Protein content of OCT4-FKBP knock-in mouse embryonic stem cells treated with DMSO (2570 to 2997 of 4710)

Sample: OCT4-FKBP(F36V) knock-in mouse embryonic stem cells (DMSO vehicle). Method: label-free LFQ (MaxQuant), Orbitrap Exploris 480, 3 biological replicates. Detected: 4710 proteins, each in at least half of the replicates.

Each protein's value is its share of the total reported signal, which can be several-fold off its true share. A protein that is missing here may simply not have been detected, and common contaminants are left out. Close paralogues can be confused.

- Casc3 (Protein CASC3) | 45 ppm
- Mrps27 (Small ribosomal subunit protein mS27) | 45 ppm
- Faf2 (FAS-associated factor 2) | 45 ppm
- Ufd1 (Ubiquitin recognition factor in ER-associated degradation protein 1) | 45 ppm
- Mrps15 (Small ribosomal subunit protein uS15m) | 45 ppm
- Riok1 (Serine/threonine-protein kinase RIO1) | 45 ppm
- Slc7a6os (Probable RNA polymerase II nuclear localization protein SLC7A6OS) | 45 ppm
- Cbr4 (3-oxoacyl-[acyl-carrier-protein] reductase) | 45 ppm
- Skt (Sickle tail protein) | 45 ppm
- Ppie (Peptidyl-prolyl cis-trans isomerase E) | 44 ppm
- Timm9 (Mitochondrial import inner membrane translocase subunit Tim9) | 44 ppm
- Mprip (Myosin phosphatase Rho-interacting protein) | 44 ppm
- F11r (Junctional adhesion molecule A) | 44 ppm
- Gale (UDP-glucose 4-epimerase) | 44 ppm
- Pom121 (Nuclear envelope pore membrane protein POM 121) | 44 ppm
- Pus1 (Pseudouridylate synthase 1 homolog) | 44 ppm
- Rsrc2 (Arginine/serine-rich coiled-coil protein 2) | 44 ppm
- Nop9 (Nucleolar protein 9) | 44 ppm
- Hccs (Holocytochrome c-type synthase) | 44 ppm
- Eef2k (Eukaryotic elongation factor 2 kinase) | 44 ppm
- Ssr4 (Translocon-associated protein subunit delta) | 44 ppm
- Tsen34 (tRNA-splicing endonuclease subunit Sen34) | 44 ppm
- Knop1 (Lysine-rich nucleolar protein 1) | 44 ppm
- Hip1 (Huntingtin-interacting protein 1) | 44 ppm
- Ppcs (Phosphopantothenate--cysteine ligase) | 44 ppm
- Mrpl3 (Large ribosomal subunit protein uL3m) | 44 ppm
- Prdx5 (Peroxiredoxin-5, mitochondrial) | 44 ppm
- Crot (Peroxisomal carnitine O-octanoyltransferase) | 44 ppm
- Higd1a (HIG1 domain family member 1A, mitochondrial) | 44 ppm
- Cnpy3 (Protein canopy homolog 3) | 44 ppm
- Spc24 (Kinetochore protein Spc24) | 44 ppm
- Mrps11 (Small ribosomal subunit protein uS11m) | 44 ppm
- Gins1 (DNA replication complex GINS protein PSF1) | 44 ppm
- Orc2 (Origin recognition complex subunit 2) | 44 ppm
- Ark2n (Protein ARK2N) | 44 ppm
- Yes1 (Tyrosine-protein kinase Yes) | 44 ppm
- Plscr1 (Phospholipid scramblase 1) | 44 ppm
- Mga (MAX gene-associated protein) | 44 ppm
- Stt3b (Dolichyl-diphosphooligosaccharide--protein glycosyltransferase subunit STT3B) | 44 ppm
- Llgl2 (LLGL scribble cell polarity complex component 2) | 44 ppm
- Ptpn11 (Tyrosine-protein phosphatase non-receptor type 11) | 44 ppm
- Snx18 (Sorting nexin-18) | 44 ppm
- Arhgef18 (Rho guanine nucleotide exchange factor 18) | 43 ppm
- Pigs (GPI-anchor transamidase component PIGS) | 43 ppm
- Cnot2 (CCR4-NOT transcription complex subunit 2) | 43 ppm
- Tfcp2l1 (Transcription factor CP2-like protein 1) | 43 ppm
- Wtap (Pre-mRNA-splicing regulator WTAP) | 43 ppm
- Mrpl37 (Large ribosomal subunit protein mL37) | 43 ppm
- Msi1 (RNA-binding protein Musashi homolog 1) | 43 ppm
- Htra2 (Serine protease HTRA2, mitochondrial) | 43 ppm
- Anapc7 (Anaphase-promoting complex subunit 7) | 43 ppm
- Acot8 (Acyl-coenzyme A thioesterase 8) | 43 ppm
- Me1 (NADP-dependent malic enzyme) | 43 ppm
- Sbno1 (Protein strawberry notch homolog 1) | 43 ppm
- Nhsl3 (NHS-like protein 3) | 43 ppm
- Parp2 (Poly [ADP-ribose] polymerase 2) | 43 ppm
- Tlk1 (Serine/threonine-protein kinase tousled-like 1) | 43 ppm
- Ppme1 (Protein phosphatase methylesterase 1) | 43 ppm
- Ccdc6 (Coiled-coil domain-containing protein 6) | 43 ppm
- Spout1 (28S rRNA (uridine-N(3))-methyltransferase) | 43 ppm
- Mrpl46 (Large ribosomal subunit protein mL46) | 43 ppm
- Commd3 (COMM domain-containing protein 3) | 43 ppm
- Rnpep (Aminopeptidase B) | 43 ppm
- Lhpp (Phospholysine phosphohistidine inorganic pyrophosphate phosphatase) | 43 ppm
- Mrps12 (Small ribosomal subunit protein uS12m) | 43 ppm
- Mrpl44 (Large ribosomal subunit protein mL44) | 43 ppm
- Pou5f1 (POU domain, class 5, transcription factor 1) | 43 ppm
- Pik3r4 (Phosphoinositide 3-kinase regulatory subunit 4) | 43 ppm
- Zw10 (Centromere/kinetochore protein zw10 homolog) | 43 ppm
- Fiz1 (Flt3-interacting zinc finger protein 1) | 43 ppm
- Phpt1 (14 kDa phosphohistidine phosphatase) | 43 ppm
- Kat6b (Histone acetyltransferase KAT6B) | 43 ppm
- Orc1 (Origin recognition complex subunit 1) | 43 ppm
- Carhsp1 (Calcium-regulated heat stable protein 1) | 43 ppm
- Ptpn2 (Tyrosine-protein phosphatase non-receptor type 2) | 43 ppm
- Clasp2 (CLIP-associating protein 2) | 43 ppm
- Map2k4 (Dual specificity mitogen-activated protein kinase kinase 4) | 43 ppm
- Spart (Spartin) | 43 ppm
- Morf4l1 (Mortality factor 4-like protein 1) | 43 ppm
- Szt2 (KICSTOR complex protein SZT2) | 43 ppm
- Cep43 (Centrosomal protein 43) | 42 ppm
- Adissp (Adipose-secreted signaling protein) | 42 ppm
- Usp24 (Ubiquitin carboxyl-terminal hydrolase 24) | 42 ppm
- Dbt (Lipoamide acyltransferase component of branched-chain alpha-keto acid dehydrogenase complex, mitochondrial) | 42 ppm
- Ap3m1 (AP-3 complex subunit mu-1) | 42 ppm
- Ndufab1 (Acyl carrier protein, mitochondrial) | 42 ppm
- Vps35l (VPS35 endosomal protein-sorting factor-like) | 42 ppm
- Cops7b (COP9 signalosome complex subunit 7b) | 42 ppm
- Tmx1 (Thioredoxin-related transmembrane protein 1) | 42 ppm
- Fpgs (Folylpolyglutamate synthase, mitochondrial) | 42 ppm
- Esco2 (N-acetyltransferase ESCO2) | 42 ppm
- Utp25 (U3 small nucleolar RNA-associated protein 25 homolog) | 42 ppm
- Ints10 (Integrator complex subunit 10) | 42 ppm
- Zwilch (Protein zwilch homolog) | 42 ppm
- Dcaf1 (DDB1- and CUL4-associated factor 1) | 42 ppm
- Eif4a2 (Eukaryotic initiation factor 4A-II) | 42 ppm
- Pou2f1 (POU domain, class 2, transcription factor 1) | 42 ppm
- Ube2o ((E3-independent) E2 ubiquitin-conjugating enzyme UBE2O) | 42 ppm
- Pogz (Pogo transposable element with ZNF domain) | 42 ppm
- Rida (2-iminobutanoate/2-iminopropanoate deaminase) | 42 ppm
- Emc7 (Endoplasmic reticulum membrane protein complex subunit 7) | 42 ppm
- Vps26b (Vacuolar protein sorting-associated protein 26B) | 42 ppm
- Ddrgk1 (DDRGK domain-containing protein 1) | 42 ppm
- Tp53bp1 (TP53-binding protein 1) | 42 ppm
- Polr3c (DNA-directed RNA polymerase III subunit RPC3) | 42 ppm
- Arhgef7 (Rho guanine nucleotide exchange factor 7) | 42 ppm
- Mnat1 (CDK-activating kinase assembly factor MAT1) | 42 ppm
- Psme3ip1 (PSME3-interacting protein) | 42 ppm
- Plk1 (Serine/threonine-protein kinase PLK1) | 41 ppm
- Mrpl19 (Large ribosomal subunit protein bL19m) | 41 ppm
- Strn4 (Striatin-4) | 41 ppm
- Chmp4c (Charged multivesicular body protein 4c) | 41 ppm
- Ttf2 (Transcription termination factor 2) | 41 ppm
- Slc25a22 (Mitochondrial glutamate carrier 1) | 41 ppm
- Fdxr (NADPH:adrenodoxin oxidoreductase, mitochondrial) | 41 ppm
- Golga2 (Golgin subfamily A member 2) | 41 ppm
- Blm (RecQ-like DNA helicase BLM) | 41 ppm
- Neurl4 (Neuralized-like protein 4) | 41 ppm
- Ilk (Scaffold protein ILK) | 41 ppm
- Ndufc2 (NADH dehydrogenase [ubiquinone] 1 subunit C2) | 41 ppm
- Snx27 (Sorting nexin-27) | 41 ppm
- Tead1/Tead3/Tead2 (Transcriptional enhancer factor TEF-1) | 41 ppm
- Peg3 (Paternally-expressed gene 3 protein) | 41 ppm
- Tamm41 (Phosphatidate cytidylyltransferase, mitochondrial) | 41 ppm
- Cdk17 (Cyclin-dependent kinase 17) | 41 ppm
- Lmf2 (Lipase maturation factor 2) | 41 ppm
- Dnmt3l (DNA (cytosine-5)-methyltransferase 3-like) | 41 ppm
- Dhrs1 (Dehydrogenase/reductase SDR family member 1) | 41 ppm
- Vps4a (Vacuolar protein sorting-associated protein 4A) | 41 ppm
- Rab4b (Ras-related protein Rab-4B) | 41 ppm
- Zdbf2 (DBF4-type zinc finger-containing protein 2 homolog) | 41 ppm
- Exoc3 (Exocyst complex component 3) | 41 ppm
- Vps36 (Vacuolar protein-sorting-associated protein 36) | 41 ppm
- Polr2g (DNA-directed RNA polymerase II subunit RPB7) | 41 ppm
- Urod (Uroporphyrinogen decarboxylase) | 40 ppm
- Drap1 (Dr1-associated corepressor) | 40 ppm
- Dnajc21 (DnaJ homolog subfamily C member 21) | 40 ppm
- Gins4 (DNA replication complex GINS protein SLD5) | 40 ppm
- Rap1a (Ras-related protein Rap-1A) | 40 ppm
- Ddx50 (ATP-dependent RNA helicase DDX50) | 40 ppm
- Wasf2 (Actin-binding protein WASF2) | 40 ppm
- Brpf1 (Peregrin) | 40 ppm
- Dvl2 (Segment polarity protein dishevelled homolog DVL-2) | 40 ppm
- Ccdc9 (Coiled-coil domain-containing protein 9) | 40 ppm
- Trmt10c (tRNA methyltransferase 10 homolog C) | 40 ppm
- Emc10 (ER membrane protein complex subunit 10) | 40 ppm
- Gnpnat1 (Glucosamine 6-phosphate N-acetyltransferase) | 40 ppm
- Ints11 (Integrator complex subunit 11) | 40 ppm
- Wdr89 (WD repeat-containing protein 89) | 40 ppm
- Npepl1 (Probable aminopeptidase NPEPL1) | 40 ppm
- Gpaa1 (GPI-anchor transamidase component GPAA1) | 40 ppm
- Taf9 (Transcription initiation factor TFIID subunit 9) | 40 ppm
- Susd2 (Sushi domain-containing protein 2) | 40 ppm
- Apip (Methylthioribulose-1-phosphate dehydratase) | 40 ppm
- Mrpl1 (Large ribosomal subunit protein uL1m) | 40 ppm
- Plekha7 (Pleckstrin homology domain-containing family A member 7) | 40 ppm
- Pcyt2 (Ethanolamine-phosphate cytidylyltransferase) | 40 ppm
- Anapc10 (Anaphase-promoting complex subunit 10) | 40 ppm
- Supv3l1 (ATP-dependent RNA helicase SUPV3L1, mitochondrial) | 40 ppm
- Bin2 (Bridging integrator 2) | 40 ppm
- Wdr4 (tRNA (guanine-N(7)-)-methyltransferase non-catalytic subunit WDR4) | 40 ppm
- Apool (MICOS complex subunit Mic27) | 40 ppm
- Atr (Serine/threonine-protein kinase ATR) | 40 ppm
- Ppp2r5c (Serine/threonine-protein phosphatase 2A 56 kDa regulatory subunit gamma isoform) | 40 ppm
- Mettl3 (N(6)-adenosine-methyltransferase catalytic subunit METTL3) | 40 ppm
- Chek1 (Serine/threonine-protein kinase Chk1) | 40 ppm
- Slk (STE20-like serine/threonine-protein kinase) | 40 ppm
- Yif1b (Protein YIF1B) | 40 ppm
- Cdyl2 (Chromodomain Y-like protein 2) | 40 ppm
- Hook2 (Protein Hook homolog 2) | 40 ppm
- Ccz1 (Vacuolar fusion protein CCZ1 homolog) | 40 ppm
- Cdkn2a (Tumor suppressor ARF) | 40 ppm
- Fancd2 (Fanconi anemia group D2 protein homolog) | 40 ppm
- Arfgap2 (ADP-ribosylation factor GTPase-activating protein 2) | 40 ppm
- Appl1 (DCC-interacting protein 13-alpha) | 40 ppm
- Gsk3b (Glycogen synthase kinase-3 beta) | 39 ppm
- Preb (Guanine nucleotide-exchange factor SEC12) | 39 ppm
- Zbtb44 (Zinc finger and BTB domain-containing protein 44) | 39 ppm
- Naxe (NAD(P)H-hydrate epimerase) | 39 ppm
- Vps72 (Vacuolar protein sorting-associated protein 72 homolog) | 39 ppm
- Ndufa10 (NADH dehydrogenase [ubiquinone] 1 alpha subcomplex subunit 10, mitochondrial) | 39 ppm
- Smarcd2 (SWI/SNF-related matrix-associated actin-dependent regulator of chromatin subfamily D member 2) | 39 ppm
- Washc4 (WASH complex subunit 4) | 39 ppm
- Hint2 (Adenosine 5'-monophosphoramidase HINT2) | 39 ppm
- Flot1 (Flotillin-1) | 39 ppm
- Tbcd (Tubulin-specific chaperone D) | 39 ppm
- Dnajb12 (DnaJ homolog subfamily B member 12) | 39 ppm
- Nme4 (Nucleoside diphosphate kinase, mitochondrial) | 39 ppm
- Riox1 (Ribosomal oxygenase 1) | 39 ppm
- Add3 (Gamma-adducin) | 39 ppm
- Lims1 (LIM and senescent cell antigen-like-containing domain protein 1) | 39 ppm
- Gosr2 (Golgi SNAP receptor complex member 2) | 39 ppm
- Oxct1 (Succinyl-CoA:3-ketoacid coenzyme A transferase 1, mitochondrial) | 39 ppm
- Fech (Ferrochelatase, mitochondrial) | 39 ppm
- Ptp4a2 (Protein tyrosine phosphatase type IVA 2) | 39 ppm
- Pcyox1l (Prenylcysteine oxidase 1-like) | 39 ppm
- Dpf2 (Zinc finger protein ubi-d4) | 39 ppm
- Ankfy1 (Rabankyrin-5) | 39 ppm
- Trub1 (Pseudouridylate synthase TRUB1) | 39 ppm
- Mepce (7SK snRNA methylphosphate capping enzyme) | 39 ppm
- Creld1 (Protein disulfide isomerase Creld1) | 39 ppm
- Man2b1 (Lysosomal alpha-mannosidase) | 39 ppm
- Jmjd1c (Probable JmjC domain-containing histone demethylation protein 2C) | 39 ppm
- Aldoc (Fructose-bisphosphate aldolase C) | 39 ppm
- Lpcat1 (Lysophosphatidylcholine acyltransferase 1) | 39 ppm
- Gnl1 (Guanine nucleotide-binding protein-like 1) | 39 ppm
- Ctsl (Procathepsin L) | 39 ppm
- Med8 (Mediator of RNA polymerase II transcription subunit 8) | 39 ppm
- Rexo2 (Oligoribonuclease, mitochondrial) | 39 ppm
- Cobl (Protein cordon-bleu) | 39 ppm
- Rhot2 (Mitochondrial Rho GTPase 2) | 39 ppm
- Fn3krp (Ketosamine-3-kinase) | 39 ppm
- Vps13c (Intermembrane lipid transfer protein VPS13C) | 38 ppm
- Myo9b (Unconventional myosin-IXb) | 38 ppm
- Psmg2 (Proteasome assembly chaperone 2) | 38 ppm
- Cep135 (Centrosomal protein of 135 kDa) | 38 ppm
- Ntmt1 (N-terminal Xaa-Pro-Lys N-methyltransferase 1) | 38 ppm
- Gstz1 (Maleylacetoacetate isomerase) | 38 ppm
- Rpp25 (Ribonuclease P protein subunit p25) | 38 ppm
- Grk2 (Beta-adrenergic receptor kinase 1) | 38 ppm
- Qprt (Nicotinate-nucleotide pyrophosphorylase [carboxylating]) | 38 ppm
- Cdkn2aip (CDKN2A-interacting protein) | 38 ppm
- Polr1d (DNA-directed RNA polymerases I and III subunit RPAC2) | 38 ppm
- Metap2 (Methionine aminopeptidase 2) | 38 ppm
- Afg3l1 (Mitochondrial inner membrane m-AAA protease component AFG3L1) | 38 ppm
- Tst (Thiosulfate sulfurtransferase) | 38 ppm
- Plod2 (Procollagen-lysine,2-oxoglutarate 5-dioxygenase 2) | 38 ppm
- Ampd2 (AMP deaminase 2) | 38 ppm
- Foxp4 (Forkhead box protein P4) | 38 ppm
- Rbm45 (RNA-binding protein 45) | 38 ppm
- Rtf2 (Replication termination factor 2) | 38 ppm
- Dnmt3b (DNA (cytosine-5)-methyltransferase 3B) | 38 ppm
- Zbtb8os (Protein archease) | 38 ppm
- Ckmt1 (Creatine kinase U-type, mitochondrial) | 38 ppm
- Rbis (Ribosomal biogenesis factor) | 38 ppm
- Trim6 (Tripartite motif-containing protein 6) | 38 ppm
- Tulp3 (Tubby-related protein 3) | 38 ppm
- Tmed1 (Transmembrane emp24 domain-containing protein 1) | 38 ppm
- Coasy (Bifunctional coenzyme A synthase) | 38 ppm
- Jarid2 (Protein Jumonji) | 38 ppm
- Aurkb (Aurora kinase B) | 38 ppm
- Rb1cc1 (RB1-inducible coiled-coil protein 1) | 38 ppm
- Golga4 (Golgin subfamily A member 4) | 38 ppm
- Rai14 (Ankycorbin) | 38 ppm
- Slc35f2 (Solute carrier family 35 member F2) | 38 ppm
- Hspg2 (Basement membrane-specific heparan sulfate proteoglycan core protein) | 37 ppm
- Decr2 (Peroxisomal 2,4-dienoyl-CoA reductase [(3E)-enoyl-CoA-producing]) | 37 ppm
- Dag1 (Dystroglycan 1) | 37 ppm
- Usp36 (Ubiquitin carboxyl-terminal hydrolase 36) | 37 ppm
- Spryd4 (SPRY domain-containing protein 4) | 37 ppm
- Ddx51 (ATP-dependent RNA helicase DDX51) | 37 ppm
- Fam76b (Protein FAM76B) | 37 ppm
- Dimt1 (Dimethyladenosine transferase) | 37 ppm
- Txlng (Gamma-taxilin) | 37 ppm
- Ints4 (Integrator complex subunit 4) | 37 ppm
- Ddx41 (Probable ATP-dependent RNA helicase DDX41) | 37 ppm
- Lamp2 (Lysosome-associated membrane glycoprotein 2) | 37 ppm
- Brcc3 (Lys-63-specific deubiquitinase BRCC36) | 37 ppm
- Cep131 (Centrosomal protein of 131 kDa) | 37 ppm
- Mark2 (Serine/threonine-protein kinase MARK2) | 37 ppm
- Ube2s (Ubiquitin-conjugating enzyme E2 S) | 37 ppm
- Emc2 (ER membrane protein complex subunit 2) | 37 ppm
- Ttc9c (Tetratricopeptide repeat protein 9C) | 37 ppm
- Txnrd3 (Thioredoxin reductase 3) | 37 ppm
- Fis1 (Mitochondrial fission 1 protein) | 37 ppm
- Nepro (Nucleolus and neural progenitor protein) | 37 ppm
- LRWD1 (Leucine-rich repeat and WD repeat-containing protein 1) | 37 ppm
- Cyp51a1 (Lanosterol 14-alpha demethylase) | 37 ppm
- Htatsf1 (17S U2 SnRNP complex component HTATSF1) | 37 ppm
- Snip1 (Smad nuclear-interacting protein 1) | 37 ppm
- Epb41l1 (Band 4.1-like protein 1) | 37 ppm
- Vps53 (Vacuolar protein sorting-associated protein 53 homolog) | 37 ppm
- Mtarc2 (Mitochondrial amidoxime reducing component 2) | 37 ppm
- Tdrp (Testis development-related protein) | 37 ppm
- Nipsnap2 (Protein NipSnap homolog 2) | 37 ppm
- Tacc3 (Transforming acidic coiled-coil-containing protein 3) | 37 ppm
- Mmut (Methylmalonyl-CoA mutase, mitochondrial) | 37 ppm
- Mrpl38 (Large ribosomal subunit protein mL38) | 37 ppm
- Nmral1 (NmrA-like family domain-containing protein 1) | 37 ppm
- Ppip5k2 (Inositol hexakisphosphate and diphosphoinositol-pentakisphosphate kinase 2) | 37 ppm
- Cpt2 (Carnitine O-palmitoyltransferase 2, mitochondrial) | 37 ppm
- Nsun5 (28S rRNA (cytosine-C(5))-methyltransferase) | 37 ppm
- Pih1d1 (PIH1 domain-containing protein 1) | 37 ppm
- Dhx33 (ATP-dependent RNA helicase DHX33) | 37 ppm
- Ncapg2 (Condensin-2 complex subunit G2) | 37 ppm
- Mrpl58 (Large ribosomal subunit protein mL62) | 37 ppm
- Qtrt2 (Queuine tRNA-ribosyltransferase accessory subunit 2) | 37 ppm
- Tcf25 (Ribosome quality control complex subunit TCF25) | 37 ppm
- Ndufb9 (NADH dehydrogenase [ubiquinone] 1 beta subcomplex subunit 9) | 36 ppm
- Naa16 (N-alpha-acetyltransferase 16, NatA auxiliary subunit) | 36 ppm
- Cetn2 (Centrin-2) | 36 ppm
- Ndrg3 (Protein NDRG3) | 36 ppm
- Comtd1 (Catechol O-methyltransferase domain-containing protein 1) | 36 ppm
- Pex5 (Peroxisomal targeting signal 1 receptor) | 36 ppm
- Gadd45gip1 (Large ribosomal subunit protein mL64) | 36 ppm
- Dnajc17 (DnaJ homolog subfamily C member 17) | 36 ppm
- Mvp (Major vault protein) | 36 ppm
- Eri3 (ERI1 exoribonuclease 3) | 36 ppm
- Gdf3 (Growth/differentiation factor 3) | 36 ppm
- Mrps10 (Small ribosomal subunit protein uS10m) | 36 ppm
- Armc1 (Armadillo repeat-containing protein 1) | 36 ppm
- Prmt3 (Protein arginine N-methyltransferase 3) | 36 ppm
- Ncdn (Neurochondrin) | 36 ppm
- Efhd2 (EF-hand domain-containing protein D2) | 36 ppm
- Plxnb2 (Plexin-B2) | 36 ppm
- Lama1 (Laminin subunit alpha-1) | 36 ppm
- Aars2 (Alanine--tRNA ligase, mitochondrial) | 36 ppm
- Itpkc (Inositol-trisphosphate 3-kinase C) | 36 ppm
- FAM120A (Constitutive coactivator of PPAR-gamma-like protein 1) | 36 ppm
- Trim33 (E3 ubiquitin-protein ligase TRIM33) | 36 ppm
- Morf4l2 (Mortality factor 4-like protein 2) | 36 ppm
- Gemin2 (Gem-associated protein 2) | 36 ppm
- Zng1 (Zinc-regulated GTPase metalloprotein activator 1) | 36 ppm
- Helz (Probable helicase with zinc finger domain) | 36 ppm
- Setd3 (Actin-histidine N-methyltransferase) | 36 ppm
- Arln (Sarcoplasmic/endoplasmic reticulum calcium ATPase regulator ARLN) | 36 ppm
- Pola2 (DNA polymerase alpha subunit B) | 36 ppm
- Surf2 (Surfeit locus protein 2) | 36 ppm
- Tfdp1 (Transcription factor Dp-1) | 36 ppm
- Aco1 (Cytoplasmic aconitate hydratase) | 36 ppm
- Dr1 (Protein Dr1) | 36 ppm
- Sigmar1 (Sigma non-opioid intracellular receptor 1) | 36 ppm
- Terf1 (Telomeric repeat-binding factor 1) | 36 ppm
- Tma16 (Translation machinery-associated protein 16) | 36 ppm
- Asph (Aspartyl/asparaginyl beta-hydroxylase) | 36 ppm
- Gpt2 (Alanine aminotransferase 2) | 36 ppm
- Cpox (Oxygen-dependent coproporphyrinogen-III oxidase, mitochondrial) | 35 ppm
- Rab21 (Ras-related protein Rab-21) | 35 ppm
- Dock7 (Dedicator of cytokinesis protein 7) | 35 ppm
- Hgs (Hepatocyte growth factor-regulated tyrosine kinase substrate) | 35 ppm
- Mrpl11 (Large ribosomal subunit protein uL11m) | 35 ppm
- Knstrn (Small kinetochore-associated protein) | 35 ppm
- Srgap2 (SLIT-ROBO Rho GTPase-activating protein 2) | 35 ppm
- Mdk (Midkine) | 35 ppm
- Mcam (Cell surface glycoprotein MUC18) | 35 ppm
- Rnf10 (E3 ubiquitin-protein ligase RNF10) | 35 ppm
- Dmap1 (DNA methyltransferase 1-associated protein 1) | 35 ppm
- Dgcr8 (Microprocessor complex subunit DGCR8) | 35 ppm
- Ankrd28 (Serine/threonine-protein phosphatase 6 regulatory ankyrin repeat subunit A) | 35 ppm
- Rwdd4 (RWD domain-containing protein 4) | 35 ppm
- Chaf1a (Chromatin assembly factor 1 subunit A) | 35 ppm
- Tex30 (Testis-expressed protein 30) | 35 ppm
- Dhtkd1 (2-oxoadipate dehydrogenase complex component E1) | 35 ppm
- Nptn (Neuroplastin) | 35 ppm
- Tdp1 (Tyrosyl-DNA phosphodiesterase 1) | 35 ppm
- Aaas (Aladin) | 35 ppm
- Spg7 (Mitochondrial inner membrane m-AAA protease component paraplegin) | 35 ppm
- Nol7 (U3 small nucleolar RNA-associated protein NOL7) | 35 ppm
- Abcd3 (ATP-binding cassette sub-family D member 3) | 35 ppm
- Chmp2b (Charged multivesicular body protein 2b) | 35 ppm
- Mpp7 (MAGUK p55 subfamily member 7) | 35 ppm
- Slc25a10 (Mitochondrial dicarboxylate carrier) | 35 ppm
- Maged1 (Melanoma-associated antigen D1) | 35 ppm
- Mlh1 (DNA mismatch repair protein Mlh1) | 35 ppm
- Flot2 (Flotillin-2) | 35 ppm
- Ints12 (Integrator complex subunit 12) | 35 ppm
- Rock1 (Rho-associated protein kinase 1) | 35 ppm
- Rap1gds1 (Rap1 GTPase-GDP dissociation stimulator 1) | 35 ppm
- Riok2 (Serine/threonine-protein kinase RIO2) | 35 ppm
- Tsr2 (Pre-rRNA-processing protein TSR2 homolog) | 35 ppm
- Bak1 (Bcl-2 homologous antagonist/killer) | 35 ppm
- Cdc123 (Translation initiation factor eIF2 assembly protein) | 35 ppm
- Ubl7 (Ubiquitin-like protein 7) | 34 ppm
- Dcp1a (mRNA-decapping enzyme 1A) | 34 ppm
- Wdr73 (Integrator complex assembly factor WDR73) | 34 ppm
- Phip (PH-interacting protein) | 34 ppm
- Padi4 (Protein-arginine deiminase type-4) | 34 ppm
- Wwp2 (NEDD4-like E3 ubiquitin-protein ligase WWP2) | 34 ppm
- Ramac (RNA guanine-N7 methyltransferase activating subunit) | 34 ppm
- Ppp4r1 (Serine/threonine-protein phosphatase 4 regulatory subunit 1) | 34 ppm
- Nubp1 (Cytosolic Fe-S cluster assembly factor NUBP1) | 34 ppm
- Taf10 (Transcription initiation factor TFIID subunit 10) | 34 ppm
- Lyplal1 (Lysophospholipase-like protein 1) | 34 ppm
- Pkn1 (Serine/threonine-protein kinase N1) | 34 ppm
- Thg1l (Probable tRNA(His) guanylyltransferase) | 34 ppm
- Pwwp3a (PWWP domain-containing DNA repair factor 3A) | 34 ppm
- Meaf6 (Chromatin modification-related protein MEAF6) | 34 ppm
- Ergic2 (Endoplasmic reticulum-Golgi intermediate compartment protein 2) | 34 ppm
- Tars2 (Threonine--tRNA ligase, mitochondrial) | 34 ppm
- Nelfa (Negative elongation factor A) | 34 ppm
- Dpysl5 (Dihydropyrimidinase-related protein 5) | 34 ppm
- Pik3r2 (Phosphatidylinositol 3-kinase regulatory subunit beta) | 34 ppm
- Stxbp3 (Syntaxin-binding protein 3) | 34 ppm
- Alg2 (Alpha-1,3/1,6-mannosyltransferase ALG2) | 34 ppm
- Dda1 (DET1- and DDB1-associated protein 1) | 34 ppm
- Tlk2 (Serine/threonine-protein kinase tousled-like 2) | 34 ppm
- Ecpas (Proteasome adapter and scaffold protein ECM29) | 34 ppm
- Ehmt1 (Histone-lysine N-methyltransferase EHMT1) | 34 ppm
- Sdf2l1 (Stromal cell-derived factor 2-like protein 1) | 34 ppm
- Ctps2 (CTP synthase 2) | 34 ppm
- Ncbp3 (Nuclear cap-binding protein subunit 3) | 34 ppm
- Niban1 (Protein Niban 1) | 34 ppm
- Pik3c3 (Phosphatidylinositol 3-kinase catalytic subunit type 3) | 34 ppm
- Dicer1 (Endoribonuclease Dicer) | 34 ppm
- Emc1 (ER membrane protein complex subunit 1) | 34 ppm
- Orc4 (Origin recognition complex subunit 4) | 34 ppm
- Sptlc1 (Serine palmitoyltransferase 1) | 34 ppm
- Cep41 (Centrosomal protein of 41 kDa) | 34 ppm
- Haus5 (HAUS augmin-like complex subunit 5) | 34 ppm
- Gpa33 (Cell surface A33 antigen) | 34 ppm
- Lgmn (Legumain) | 34 ppm
- Castor1/Castor2 (Cytosolic arginine sensor for mTORC1 subunit 1) | 34 ppm
- Myof (Myoferlin) | 34 ppm
- Senp1 (Sentrin-specific protease 1) | 34 ppm
- Tbce (Tubulin-specific chaperone E) | 34 ppm
- Acbd3 (Golgi resident protein GCP60) | 34 ppm
- Sec16a (Protein transport protein Sec16A) | 34 ppm
- Usp19 (Ubiquitin carboxyl-terminal hydrolase 19) | 34 ppm
- Vps13a (Intermembrane lipid transfer protein VPS13A) | 34 ppm
- Capn5 (Calpain-5) | 34 ppm
- Ciao1 (Probable cytosolic iron-sulfur protein assembly protein CIAO1) | 34 ppm
- Chek2 (Serine/threonine-protein kinase Chk2) | 33 ppm
- Pex11b (Peroxisomal membrane protein 11B) | 33 ppm
- Nubp2 (Cytosolic Fe-S cluster assembly factor NUBP2) | 33 ppm
- Lzic (Protein LZIC) | 33 ppm
- Syf2 (Pre-mRNA-splicing factor SYF2) | 33 ppm
- Ppm1f (Protein phosphatase 1F) | 33 ppm
- Hspa1a/Hspa1b (Heat shock 70 kDa protein 1A) | 33 ppm
- Scyl2 (SCY1-like protein 2) | 33 ppm
- Wdr70 (WD repeat-containing protein 70) | 33 ppm
- Cmtr1 (Cap-specific mRNA (nucleoside-2'-O-)-methyltransferase 1) | 33 ppm
- Kit (Mast/stem cell growth factor receptor Kit) | 33 ppm
- Ltn1 (E3 ubiquitin-protein ligase listerin) | 33 ppm
- Pbk (Lymphokine-activated killer T-cell-originated protein kinase) | 33 ppm
- Q80WR5 (UPF0688 protein C1orf174 homolog) | 33 ppm
- Rbm5 (RNA-binding protein 5) | 33 ppm
- Magt1 (Dolichyl-diphosphooligosaccharide--protein glycosyltransferase subunit MAGT1) | 33 ppm
- Riok3 (Serine/threonine-protein kinase RIO3) | 33 ppm